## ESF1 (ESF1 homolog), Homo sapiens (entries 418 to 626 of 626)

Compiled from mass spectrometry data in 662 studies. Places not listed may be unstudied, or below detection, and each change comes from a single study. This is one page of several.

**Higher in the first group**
• CR-1-31-B (10 nM, 36 h) vs DMSO — human A375 melanoma cells — 1.6× (n=4)
• CR-1-31-B (10 nM, 36 h) vs DMSO — BRAF-inhibitor-resistant human A375R melanoma cells selected with PLX4032 — 1.5× (n=4)
• SARS-CoV-2 infection vs mock — primary human brain astrocytes cultured from healthy cortical tissue — 1.5× (n=3)
• HIV-1 and SARS-CoV-2 co-infection vs mock — primary human brain astrocytes cultured from healthy cortical tissue — 1.9× (n=3)
• EBV infection (2 days) vs uninfected — primary B cells isolated from human peripheral blood and cultured — 2.4× (n=3)
• EBV infection (4 days) vs uninfected — primary B cells isolated from human peripheral blood and cultured — 2× (n=3)
• EBV infection (7 days) vs uninfected — primary B cells isolated from human peripheral blood and cultured — 1.5× (n=3)
• TNFa-mix vs untreated — human Caco-2 cells — 1.5× (n=6)
• invasive carcinoma vs FOXJ1-negative epithelium — laser-microdissected epithelial cells from human fallopian tube lesions and high-grade serous carcinoma — 2.3× (n=6)
• heat shock vs control — crude chromatin fraction of human HEK293 cells — 1.7× (n=3)
• heat shock followed by recovery vs control — crude chromatin fraction of human HEK293 cells — 1.8× (n=3)
• HCMV infection (48 h) vs mock, in wild-type cells — human HFF-1 foreskin fibroblasts — 1.7× (n=4)
• HCMV infection (72 h) vs mock, in wild-type cells — human HFF-1 foreskin fibroblasts — 4.5× (n=4)
• HCMV infection (72 h) vs mock, in ZAP knockout cells — human HFF-1 foreskin fibroblasts — 3.9× (n=4)
• narciclasine (24 h) vs DMSO — human HMC3 microglial cells — 1.7× (n=3)
• iPSC 201B7 vs parental dermal fibroblasts — human induced pluripotent stem cells 201B7 vs human dermal fibroblasts HDF1388 in culture — 2.9× (n=3)
• squamous cell carcinoma vs adenocarcinoma — early-stage non-small cell lung cancer tumours — 1.5× (n=32)
• stimulation (anti-CD3/CD28, IL-12, IL-18, 18 h) vs IL-2 only — IL-2 expanded human MAIT cells isolated from blood and cultured — 2.6× (n=4)
• co-culture with neural progenitor cells vs spheroids alone — human MCF-7 breast cancer cells FACS-sorted from 3D spheroids — 1.4× (n=4)
• IGF1 supplementation vs none, day 3 of differentiation — primary human myotubes differentiated in culture from skeletal muscle myoblasts in serum-free medium — 7.2× (n=4)
• IGF1 supplementation vs none, day 5 of differentiation — primary human myotubes differentiated in culture from skeletal muscle myoblasts in serum-free medium — 2× (n=4)
• day 10 vs day 1 of differentiation, with IGF1 — primary human myotubes differentiated in culture from skeletal muscle myoblasts in serum-free medium — 35× (n=4)
• signet ring carcinoma cells vs non-cancerous epithelial cells — laser-microdissected cells from formalin-fixed prostate tissue of a patient with signet ring cell carcinoma — 2.6× (n=3)

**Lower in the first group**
• gefitinib (48 h) vs untreated, both with control siRNA — human A431 epidermoid carcinoma cells — 1.3× (n=3)
• PR8 virus with NS1 F103/M106 infection vs mock — human A549 cells — 1.6× (n=6)
• doxycycline-induced EWSR1-FLI1 knockdown vs untreated — human A673 Ewing sarcoma cells with doxycycline-inducible EWSR1-FLI1 shRNA — 1.6× (n=3)
• osteogenic induction for 14 days vs growth medium (day 0), mock control cells — human ASC/TERT1 adipose-derived mesenchymal stem cells carrying an empty vector — 1.7× (n=3)
• cortical organoids (IDMA medium) vs undifferentiated iPSCs — 10-week cortical organoids differentiated from human induced pluripotent stem cells vs human induced pluripotent stem cells (UCLiOO017-A-1 line) — 26× (n=3)
• 14 days of differentiation (PBS) vs undifferentiated — human neural stem cells differentiated in culture for 14 days vs human neural stem cells in culture — 1.7× (n=3)
• embryoid body differentiation vs undifferentiated stem cells — embryoid bodies differentiated from human HS980 embryonic stem cells vs human HS980 embryonic stem cells — 1.5× (n=3)
• YRDC knockdown vs control knockdown, both in high threonine medium — human GSC456 glioblastoma stem cells — 1.6× (n=4)
• TGFB1 (10 ng/mL, 48 h) vs untreated — human HCCLM3 hepatocellular carcinoma cells — 1.6× (n=3)
• CSC-enriched spheroids in serum-free 3D culture vs adherent parental cells in serum-containing medium — human HCT116 colorectal cancer cells — 2.7× (n=3)
• Httex1 72Q vs Httex1 16Q — urea-soluble insoluble fraction of human HEK293 cells transfected with huntingtin exon 1 constructs — 2.1× (n=3)
• COX6B1 knockout vs wild type — human HEK293 cells — 2× (n=3)
• ATP5F1B knockout vs wild type — human HEK293 cells — 1.5× (n=3)
• chronic heat stress 39 °C for 4 days vs 37 °C, Hsp90α knockout — human HEK293T cells — 1.5× (n=3)
• chronic heat stress 39 °C for 4 days vs 37 °C, Hsp90β knockout — human HEK293T cells — 1.6× (n=3)
• MG132 vs DMSO in cysteine-free medium — human HEK293T cells — 2.2× (n=4)
• 14 days on 2D polystyrene vs day 0 — CD34-positive hematopoietic stem cells from mobilized peripheral blood of healthy donors, expanded in vitro — 1.6× (n=4)
• 14 days on 3D PDMS scaffolds vs day 0 — CD34-positive hematopoietic stem cells from mobilized peripheral blood of healthy donors, expanded in vitro — 1.7× (n=4)
• sodium butyrate (0.5 mM, 5 days) vs undifferentiated — human HL-60 clone 15 cells — 1.7× (n=4)
• sodium butyrate plus IL-5 (5 days) vs undifferentiated — human HL-60 clone 15 cells — 1.8× (n=4)
• miR-940 overexpression vs control pre-miR transfection — human HT-1080 fibrosarcoma cells — 1.8× (n=4)
• ionizing radiation-induced senescence vs proliferating cells — human hTERT RPE-1 retinal pigment epithelial cells — 2.6× (n=4)
• day 7 vs day 0 of differentiation — human imBMEP-A immortalized bone marrow erythroid progenitor cells — 19× (n=8)
• serum starvation (0.01% FBS, 1 day) vs complete medium — proliferative early-passage human IMR90 lung fibroblasts — 1.7× (n=3)
• day 1 vs day 0 of neuronal differentiation — H9 human embryonic stem cells differentiating into induced neurons by NGN2 induction — 1.9× (n=2)
• day 2 vs day 0 of neuronal differentiation — H9 human embryonic stem cells differentiating into induced neurons by NGN2 induction — 2.9× (n=2)
• day 4 vs day 0 of neuronal differentiation — H9 human embryonic stem cells differentiating into induced neurons by NGN2 induction — 2.6× (n=2)
• day 6 vs day 0 of neuronal differentiation — H9 human embryonic stem cells differentiating into induced neurons by NGN2 induction — 2.6× (n=2); this study has 3 more such comparisons
• day 7 of neuronal induction vs undifferentiated iPSCs — human iPSC-derived cells carrying doxycycline-inducible NGN2, cultured feeder-free — 4.1× (n=3)
• day 14 of neuronal induction vs undifferentiated iPSCs — human iPSC-derived cells carrying doxycycline-inducible NGN2, cultured feeder-free — 4.1× (n=3)
• iPSC-derived endothelial cells (day 21) vs undifferentiated iPSCs — human iPSC-derived endothelial cells vs human induced pluripotent stem cells — 5.4× (n=3)
• day 17 of differentiation vs day 0 — human induced pluripotent stem cells differentiated into keratinocytes in culture — 3× (n=5)
• day 7 of neuronal differentiation vs undifferentiated iPSCs — human KOLF2.1J iPSCs differentiated into neurons in culture — 3.4× (n=5)
• day 10 of neuronal differentiation vs undifferentiated iPSCs — human KOLF2.1J iPSCs differentiated into neurons in culture — 6.6× (n=5)
• day 14 of neuronal differentiation vs undifferentiated iPSCs — human KOLF2.1J iPSCs differentiated into neurons in culture — 18× (n=5)
• day 21 of neuronal differentiation vs undifferentiated iPSCs — human KOLF2.1J iPSCs differentiated into neurons in culture — 9.1× (n=5)
• day 28 of neuronal differentiation vs undifferentiated iPSCs — human KOLF2.1J iPSCs differentiated into neurons in culture — quantified only in day 0 (n=5)
• day 5 vs day 0 of doxycycline-induced NGN3 differentiation — human NGN3-inducible iPSC-derived neurons (NGN3m line) differentiated in culture — 1.6× (n=3)
• day 13 of differentiation vs day 0 iPSCs — human Ff-I01 iPSCs differentiated into hepatocyte-like cells in 2D culture — 1.7× (n=3)
• day 17 of differentiation vs day 0 iPSCs — human Ff-I01 iPSCs differentiated into hepatocyte-like cells in 2D culture — 2.3× (n=2)
• day 21 of differentiation vs day 0 iPSCs — human Ff-I01 iPSCs differentiated into hepatocyte-like cells in 2D culture — 2.8× (n=3)
• PMA vs untreated, in SNORD127-inactivated cells — human K562 cells with SNORD127 gene inactivated — 1.8× (n=3)
• heat shock (0 h recovery) vs mock shock — NP-40-soluble proteins of human K562 cells — 2× (n=3)
• heat shock (1 h recovery) vs mock shock — NP-40-soluble proteins of human K562 cells — 1.7× (n=3)
• heat shock (2 h recovery) vs mock shock — NP-40-soluble proteins of human K562 cells — 1.6× (n=3)
• heat shock (3 h recovery) vs mock shock — NP-40-soluble proteins of human K562 cells — 1.7× (n=3)
• 10 nM R1881 vs ethanol vehicle — human LNCaP cells grown in charcoal-stripped serum medium — 2× (n=3)
• day 15 of differentiation vs day 0, wild type — human LUHMES cells differentiated towards neurons in culture — 4× (n=3)
• TGF-β1 (10 days) vs untreated — human MCF10A cells — 1.8× (n=2)
• long-term estrogen-deprived (LTED) cells in their own estrogen-free medium vs parental cells in normal medium — human MCF7 breast cancer cells — 1.7× (n=3)
• long-term estrogen deprivation vs parental regular medium — human MCF7 breast cancer cells — 2.1× (n=3)
• CD44 siRNA knockdown vs control — human MDA-MB-231 breast cancer cells — 1.3× (n=3)
• palbociclib (7 days) vs DMSO, in serum-containing medium — human MDA-MB-231 breast cancer cells — 3.4× (n=2)
• palbociclib (7 days) vs DMSO, serum-free medium for the last 24 h — human MDA-MB-231 breast cancer cells — 2.4× (n=3)
• 100 nM crenolanib vs DMSO control — human MOLM-14 acute myeloid leukemia cells — 1.9× (n=3)
• crenolanib plus HPI-1 combination vs DMSO control — human MOLM-14 acute myeloid leukemia cells — 1.6× (n=3)
• day 21 neural stem cells vs day 0 iPSCs — 3D neural stem cell spheroids derived from human SBAD2 iPSCs by neural induction vs human SBAD2 induced pluripotent stem cells — quantified only in hiPSC D0 (n=5)
• wheldone (1 µM, 24 h) vs DMSO — human OV231 ovarian cancer cells — 1.5× (n=3)
• RMC-7977 (168 h) vs DMSO — human PANC-1 pancreatic cancer cells — 1.7× (n=3)
• 5 uM brequinar (24 h) vs DMSO — human PaTu-8902 pancreatic cancer cells — 1.3× (n=3)
• 500 nM brequinar (7 days) vs DMSO — human PaTu-8902 pancreatic cancer cells — 1.5× (n=3)
• 5 uM brequinar (7 days) vs DMSO — human PaTu-8902 pancreatic cancer cells — 1.4× (n=3)
• 5 uM brequinar (24 h) vs DMSO — human PaTu-8988T pancreatic cancer cells — 1.9× (n=3)
• hypoxia (1% O2, 24 h) vs normoxia (20% O2, 24 h) — primary proximal tubular epithelial cells cultured from human kidney — 1.4× (n=3)
• day 3 vs day 0 of neuronal induction, 2D culture — human ReNcell neural stem cells differentiated into neurons — 3.1× (n=2)
• day 8 vs day 0 of neuronal induction, 2D culture — human ReNcell neural stem cells differentiated into neurons — 3.1× (n=2)
• day 18 vs day 0 of neuronal induction, 2D culture — human ReNcell neural stem cells differentiated into neurons — 2.8× (n=2)
• day 3 vs day 0 of neuronal induction, 3D culture — human ReNcell neural stem cells differentiated into neurons — 2.1× (n=2); this study has 2 more such comparisons
• palbociclib 6 days vs 2 days — human RPE1 cells arrested in G1 with palbociclib — 1.4× (n=3)
• palbociclib alone (enlarged) vs palbociclib plus Torin1 for 6 days — human RPE1 cells arrested in G1 with palbociclib — 1.5× (n=3)
• CTCF degradation by IAA (48 h) vs untreated — human SEM B-cell acute lymphoblastic leukemia cells carrying an auxin-inducible degron on CTCF — 1.6× (n=3)
• differentiated vs undifferentiated, wild type — human SH-SY5Y neuroblastoma cells — 1.9× (n=3)
• FT671 vs DMSO, undifferentiated — human SH-SY5Y neuroblastoma cells — 1.8× (n=3)
• retinoic acid in 10% FBS for 6 days vs undifferentiated — human SH-SY5Y neuroblastoma cells — 1.7× (n=3)
• retinoic acid then retinoic acid plus TPA in 10% FBS for 6 days vs undifferentiated — human SH-SY5Y neuroblastoma cells — 2× (n=3)
• retinoic acid in 3% FBS for 6 days vs undifferentiated — human SH-SY5Y neuroblastoma cells — 2.4× (n=3)
• retinoic acid then retinoic acid plus TPA in 3% FBS for 6 days vs undifferentiated — human SH-SY5Y neuroblastoma cells — 2.1× (n=3)
• MVA infection (12 h) vs mock-infected (12 h) — PMA-differentiated human THP-1 macrophages — 1.4× (n=2)
• MVA infection with cytosine arabinoside (12 h) vs mock-infected (12 h) — PMA-differentiated human THP-1 macrophages — 1.3× (n=2)
• PMA-differentiated M0 macrophages vs undifferentiated THP-1 monocytes — PMA-differentiated human THP-1 macrophages vs human THP-1 cells — 2.1× (n=3)
• 2% DMSO vs N2B27 medium without DMSO — human naive pluripotent stem cells differentiated in 2D culture toward trophectoderm — 1.6×
• DON vs untreated — human U1 promonocytic cells latently infected with HIV-1 — 1.4× (n=3)
• DON plus prostratin vs untreated — human U1 promonocytic cells latently infected with HIV-1 — 1.4× (n=3)
• DON vs untreated — human U937 promonocytic cells — 1.4× (n=3)
• DON plus prostratin vs untreated — human U937 promonocytic cells — 1.6× (n=3)
• aging vs control — human WI-38 fibroblast cells — 1.8×

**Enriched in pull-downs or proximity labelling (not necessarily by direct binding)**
• BRD9-TurboID vs mCherry-TurboID control — streptavidin pull-downs of biotinylated proteins from human A549 cells expressing BRD9-TurboID vs streptavidin pull-downs of biotinylated proteins from human A549 cells expressing mCherry-TurboID — 12× (n=3)
• mutant GFP-ELOF1 pull-down vs GFP alone, untreated — GFP pull-downs from chromatin-enriched fractions of human cells — quantified only in ELOF1 mutant (n=4)
• Ub-ADPr probe pull-down vs Ub75 control probe, without H2O2 — streptavidin pull-downs of biotinylated ubiquitin probes from human cell lysate — quantified only in Ub-ADPr no H2O2 (n=3)
• CBX2 pull-down vs parental control — nuclear extract pull-downs from human diffuse midline glioma cells — 2.1× (n=3)
• BirA*-ARGLU1 pull-down vs BirA* alone, both vehicle-treated — BioID streptavidin pull-downs of BirA*-ARGLU1 from human Flp-In T-REx 293 cells vs streptavidin pull-downs of BirA* control from human Flp-In T-REx 293 cells — 43× (n=2)
• ADAR1 p110 wild-type bait vs GFP control bait, interferon treated — tagged-bait pull-downs from human Flp-In T-REx 293 cells — quantified only in p110 WT IFN (n=3)
• ADAR1 p150 wild-type bait vs GFP control bait, interferon treated — tagged-bait pull-downs from human Flp-In T-REx 293 cells — quantified only in p150 WT IFN (n=3)
• BirA-ADAR1 p110 vs BirA-GFP, untreated — BioID proximity-labeling pull-downs from human Flp-In T-REx 293 cells — quantified only in p110 untreated (n=3)
• DDX5 IP vs IgG IP, mock-infected — anti-DDX5 immunoprecipitates from human HCT116 cells — quantified only in Mock DDX5 (n=2)
• DDX5 IP vs IgG IP, SINV-infected — anti-DDX5 immunoprecipitates from human HCT116 cells — quantified only in SINV DDX5 (n=3)
• UTP4-GFP pull-down vs control — anti-GFP pull-downs from human HCT116 cells — 3.1× (n=3)
• full-length RNPS1-TurboID vs NLS-TurboID control — streptavidin pull-downs of biotinylated proteins from human HEK293 Flp-In T-REx cells expressing FLAG-TurboID constructs — quantified only in RNPS1 full-length (n=4)
• RNPS1 C-terminal deletion-TurboID vs NLS-TurboID control — streptavidin pull-downs of biotinylated proteins from human HEK293 Flp-In T-REx cells expressing FLAG-TurboID constructs — quantified only in RNPS1 DelC (n=4)
• RNPS1 RRM-TurboID vs NLS-TurboID control — streptavidin pull-downs of biotinylated proteins from human HEK293 Flp-In T-REx cells expressing FLAG-TurboID constructs — quantified only in RNPS1 RRM (n=4)
• full-length RNPS1-UltraID vs NLS-UltraID control — streptavidin pull-downs of biotinylated proteins from human HEK293 Flp-In T-REx cells expressing Myc-UltraID constructs — quantified only in RNPS1 full-length (n=4)
• BioID2-RPA3 pull-down vs parental cells without bait, untreated — streptavidin pull-downs of biotinylated proteins from human HEK293 Flp-In T-REx cells — quantified only in RPA3 untreated (n=3)
• tLT330-BirA*Flag pull-down vs BirA*Flag alone — streptavidin pull-downs from human HEK293 cells — 8.4× (n=3)
• GNL3-BirA BioID (doxycycline + biotin) vs doxycycline only — streptavidin pull-downs of biotinylated proteins from human HEK293 Flp-In T-REx cells carrying doxycycline-inducible GNL3-BirA-FLAG — quantified only in GNL3 BioID (n=3)
• BmTyr with Cu labeling vs untransfected — human HEK293T cells, nucleus proximity-labeling samples — quantified only in BmTyr Cu (n=3)
• organic solvent extraction followed by Ti4+-IMAC capture vs total cell lysate — human 293T cells — 16× (n=3)
• GFP-TRIB3 pull-down vs GFP alone — anti-GFP pull-downs from human HEK293T cells transiently expressing GFP-fusion proteins — quantified only in TRIB3 WT (n=3)
• GFP-TRIB3 N-terminal deletion pull-down vs GFP alone — anti-GFP pull-downs from human HEK293T cells transiently expressing GFP-fusion proteins — quantified only in TRIB3 dN (n=3)
• GFP-TRIB3 C-terminal deletion pull-down vs GFP alone — anti-GFP pull-downs from human HEK293T cells transiently expressing GFP-fusion proteins — quantified only in TRIB3 dC (n=3)
• TRMT112-BirA* pull-down vs eGFP-BirA* — BioID streptavidin pull-downs from human HEK293T cells — 3.2× (n=5)
• CEP70 CC1-2 fragment pull-down vs RAF1 control pull-down — anti-FLAG pull-downs from human HEK293T cells transfected with N-terminal Strep-Flag-tagged constructs — quantified only in CEP70 CC1-2 (n=6)
• anti-DCAF1 pull-down vs IgG pull-down, VPR08 (150)-treated cells — immunoprecipitates from human JJN3 myeloma cells — quantified only in DCAF1 VPR08 150 (n=3)
• anti-DCAF1 pull-down vs IgG pull-down, VPR08 (300)-treated cells — immunoprecipitates from human JJN3 myeloma cells — quantified only in DCAF1 VPR08 300 (n=3)
• EV RNA-tagged pull-down vs control, 5 h co-incubation — RNA-binding protein pull-downs from human Jurkat T cells co-incubated with EVs from RBE cells — 4.2× (n=3)
• NS5 BioID vs negative control — BioID proximity-labelled proteins from human T-REx HEK293 cells — 9.3× (n=4)
• TurboID-TAp53β pull-down vs TurboID alone — streptavidin pull-downs from human U2OS Flp-In T-REx cells expressing TurboID fusions, induced with tetracycline for 24 h — 8.2× (n=3)
• TurboID-Δ133p53α pull-down vs TurboID alone — streptavidin pull-downs from human U2OS Flp-In T-REx cells expressing TurboID fusions, induced with tetracycline for 24 h — 3.5× (n=3)
• TurboID-Δ133p53β pull-down vs TurboID alone — streptavidin pull-downs from human U2OS Flp-In T-REx cells expressing TurboID fusions, induced with tetracycline for 24 h — 2.5× (n=3)
• TurboID-Δ40p53α pull-down vs TurboID alone — streptavidin pull-downs from human U2OS Flp-In T-REx cells expressing TurboID fusions, induced with tetracycline for 24 h — 6.6× (n=3)

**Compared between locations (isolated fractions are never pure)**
• nucleus vs cytosol, resting cells — Homo sapiens CD4+ T cells — 5.2× higher (n=3)
• nucleus vs cytoplasm in mock-infected cells — Homo sapiens cultured cells — 76× higher (n=4)
• fibroblasts vs iPSCs — Homo sapiens — 2.1× lower (n=3)
• foreskin fibroblasts vs H9 embryonic stem cells — Homo sapiens — 1.4× lower (n=3)
• foreskin fibroblasts vs HS980 embryonic stem cells — Homo sapiens — 1.5× lower (n=3)
• nuclear vs cytoplasmic fraction, mock-infected — Homo sapiens foreskin fibroblasts — 6.6× higher (n=3)
• HCT116 vs HCT15 cells, both with BSA vehicle — Homo sapiens — 1.6× higher (n=6)
• nuclear fraction vs cytoplasmic fraction — Homo sapiens HEK293F cells — quantified only in nucleus input (n=4)
• HepG2 cells vs PH5CH hepatocytes — Homo sapiens — 2.3× higher (n=3)
• HLE cells vs PH5CH hepatocytes — Homo sapiens — 1.6× higher (n=3)
• HUVECs vs iPSCs — Homo sapiens — 4.7× lower (n=3)

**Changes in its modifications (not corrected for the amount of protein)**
• K736 acetylation (Q9H501): MS-275 (3 µM, 24 h) vs untreated — human HAP1 cells — 1.4× higher (n=3)
• S134 phosphorylation (Q9H501): 30 min anti-IgM stimulation vs unstimulated, both with DMSO solvent — human BL-2 Burkitt lymphoma cells — 1.4× lower (n=2)
• S134 phosphorylation (Q9H501): cisplatin for 24 h vs untreated, V5-CT45 cells — human OVCAR5 ovarian cancer cells — quantified only in CT45 untreated (n=4)
• S134 phosphorylation (Q9H501): vvDD-IL2 vaccinia virus infection vs mock — human PANC-1 pancreatic carcinoma cells — 2.1× lower (n=4)
• S153 phosphorylation (Q9H501): CT45 siRNA vs control siRNA, untreated — human 59M ovarian cancer cells — 2.1× lower (n=4)
• S153 phosphorylation (Q9H501): hydrocortisone (2.75 µM, 48 h) vs vehicle — human H1944 lung adenocarcinoma cells grown after hormone deprivation — 2.3× lower (n=3)
• S153 phosphorylation (Q9H501): MRTX1257 (24 h) vs DMSO — human NCI-H358 lung cancer cells — 2.1× lower (n=4)
• S153 phosphorylation (Q9H501): activation for 15 min vs unstimulated — human Jurkat T cells — 1.6× higher (n=3)
• S153 phosphorylation (Q9H501): activation for 6 h vs unstimulated — human Jurkat T cells — 1.6× higher (n=3)
• S153 phosphorylation (Q9H501): activation for 18 h vs unstimulated — human Jurkat T cells — 1.8× higher (n=3)
• S153 phosphorylation (Q9H501): MRTX1257 (24 h) vs DMSO — human MIA PaCa-2 pancreatic cancer cells — 2.4× lower (n=4)
• S153 phosphorylation (Q9H501): cisplatin for 24 h vs untreated, V5-CT45 cells — human OVCAR5 ovarian cancer cells — 2.1× lower (n=4)
• S153 phosphorylation (Q9H501): copanlisib (24 h) vs vehicle control (24 h) — human pancreatic ductal adenocarcinoma cells — 2.7× lower (n=3)
• S153 phosphorylation (Q9H501): copanlisib plus subasumstat (24 h) vs vehicle control (24 h) — human pancreatic ductal adenocarcinoma cells — 2.9× lower (n=3)
• S153 phosphorylation (Q9H501): okadaic acid vs untreated — human retinal pigment epithelial cells — 1.4× lower (n=3)
• S153 phosphorylation (Q9H501): DYRK1B-SFB overexpression (doxycycline, 36 h) vs DYRK1B control line — human RPE1 epithelial cells — 2.6× lower (n=2)
• S153 phosphorylation (Q9H501): DYRK1A(WT)-SFB overexpression vs parental — human RPE-1 retinal pigment epithelial cells — 1.9× lower (n=4)
• S153 phosphorylation (Q9H501): kinase-dead DYRK1A(K188R)-SFB vs wild-type DYRK1A-SFB overexpression — human RPE-1 retinal pigment epithelial cells — 2.1× higher (n=4)
• S153 phosphorylation (Q9H501): 4 days vs 0 min of differentiation — human pluripotent stem cells differentiating into cerebral organoids — 1.7× lower (n=4)
• S153 phosphorylation (Q9H501): 8 days vs 0 min of differentiation — human pluripotent stem cells differentiating into cerebral organoids — 2.2× lower (n=4)
• S153 phosphorylation (Q9H501): MRTX1257 (24 h) vs DMSO — human SW837 colorectal cancer cells — 1.6× lower (n=4)
• S179 phosphorylation (Q9H501): cisplatin for 24 h vs untreated, V5-CT45 cells — human OVCAR5 ovarian cancer cells — 1.8× higher (n=4)
• S198 phosphorylation (Q9H501): 30 min anti-IgM stimulation vs unstimulated, both with DMSO solvent — human BL-2 Burkitt lymphoma cells — 1.7× higher (n=2)
• S198 phosphorylation (Q9H501): 10% serum (10 min) vs untreated — human cardiac myocytes (HCM) in culture — 1.7× higher (n=4)
• S198 phosphorylation (Q9H501): MRTX1257 (24 h) vs DMSO — human NCI-H358 lung cancer cells — 1.8× lower (n=4)
• S198 phosphorylation (Q9H501): activation for 15 min vs unstimulated — human Jurkat T cells — 1.7× higher (n=3)
• S198 phosphorylation (Q9H501): activation for 6 h vs unstimulated — human Jurkat T cells — 1.7× higher (n=3)
• S198 phosphorylation (Q9H501): activation for 18 h vs unstimulated — human Jurkat T cells — 1.5× higher (n=3)
• S198 phosphorylation (Q9H501): MRTX1257 (24 h) vs DMSO — human MIA PaCa-2 pancreatic cancer cells — 1.9× lower (n=4)
• S198 phosphorylation (Q9H501): cisplatin for 24 h vs untreated, V5 control cells — human OVCAR5 ovarian cancer cells — 2.1× lower (n=4)
• S198 phosphorylation (Q9H501): cisplatin for 24 h vs untreated, V5-CT45 cells — human OVCAR5 ovarian cancer cells — 2.8× lower (n=4)
• S198 phosphorylation (Q9H501): vvDD-IL2 vaccinia virus infection vs mock — human PANC-1 pancreatic carcinoma cells — 1.5× lower (n=4)
• S198 phosphorylation (Q9H501): copanlisib plus subasumstat (24 h) vs vehicle control (24 h) — human pancreatic ductal adenocarcinoma cells — 1.6× lower (n=3)
• S198 phosphorylation (Q9H501): 4 days vs 0 min of differentiation — human pluripotent stem cells differentiating into cerebral organoids — 1.8× lower (n=4)
• S198 phosphorylation (Q9H501): 8 days vs 0 min of differentiation — human pluripotent stem cells differentiating into cerebral organoids — 1.6× lower (n=4)
• S198 phosphorylation (Q9H501): MRTX1257 (24 h) vs DMSO — human SW837 colorectal cancer cells — 1.4× lower (n=4)
• S296 phosphorylation (Q9H501): cisplatin for 24 h vs untreated, V5-CT45 cells — human OVCAR5 ovarian cancer cells — 2.7× higher (n=4)
• S298 phosphorylation (Q9H501): cisplatin for 24 h vs untreated, V5-CT45 cells — human OVCAR5 ovarian cancer cells — 2.4× higher (n=4)
• S657 phosphorylation (Q9H501): USP7 inhibitor (2 h) vs untreated — human retinal pigment epithelial cells — 1.5× lower (n=3)
• S657 phosphorylation (Q9H501): USP7 inhibitor (4 h) vs untreated — human retinal pigment epithelial cells — 2× lower (n=2)
• S657 phosphorylation (Q9H501): okadaic acid vs untreated — human retinal pigment epithelial cells — 2.2× lower (n=3)
• S657 phosphorylation (Q9H501): MRTX1257 (72 h) vs DMSO — human SW837 colorectal cancer cells — 1.7× higher (n=4)
• S657 and/or S663 phosphorylation (Q9H501): 2 µM rosiglitazone vs solvent control — differentiated human SGBS adipocytes at day 12 — 2.7× higher (n=4)
• S663 phosphorylation (Q9H501): USP7 inhibitor (2 h) vs untreated — human retinal pigment epithelial cells — 1.4× lower (n=3)
• S663 phosphorylation (Q9H501): USP7 inhibitor (4 h) vs untreated — human retinal pigment epithelial cells — 1.4× lower (n=2)
• S663 phosphorylation (Q9H501): okadaic acid vs untreated — human retinal pigment epithelial cells — 1.9× lower (n=3)
• S694 phosphorylation (Q9H501): DYRK1B-SFB overexpression (doxycycline, 36 h) vs DYRK1B control line — human RPE1 epithelial cells — 2× higher (n=2)
• S694 phosphorylation (Q9H501): DYRK1A(WT)-SFB overexpression vs parental — human RPE-1 retinal pigment epithelial cells — 2.9× higher (n=4)
• S694 phosphorylation (Q9H501): kinase-dead DYRK1A(K188R)-SFB vs wild-type DYRK1A-SFB overexpression — human RPE-1 retinal pigment epithelial cells — 2.5× lower (n=4)
• S735 phosphorylation (Q9H501): cisplatin for 24 h vs untreated, V5 control cells — human OVCAR5 ovarian cancer cells — 3.8× lower (n=4)
• S735 phosphorylation (Q9H501): cisplatin for 24 h vs untreated, V5-CT45 cells — human OVCAR5 ovarian cancer cells — 4.4× lower (n=4)
• S823 phosphorylation (Q9H501): vvDD-IL2 vaccinia virus infection vs mock — human PANC-1 pancreatic carcinoma cells — 1.6× lower (n=4)
• S823 phosphorylation (Q9H501): copanlisib plus subasumstat (24 h) vs vehicle control (24 h) — human pancreatic ductal adenocarcinoma cells — 1.7× lower (n=3)
• T187 and/or S190 and/or T192 phosphorylation (Q9H501): 10% serum (10 min) vs untreated — human cardiac myocytes (HCM) in culture — 2× higher (n=4)
• T693 phosphorylation (Q9H501): Salmonella infection (2 h) vs uninfected — human HCT116 cells — 1.7× higher (n=3)
• T693 phosphorylation (Q9H501): Salmonella infection for 2 h vs 30 min — human HCT116 cells — 1.5× higher (n=3)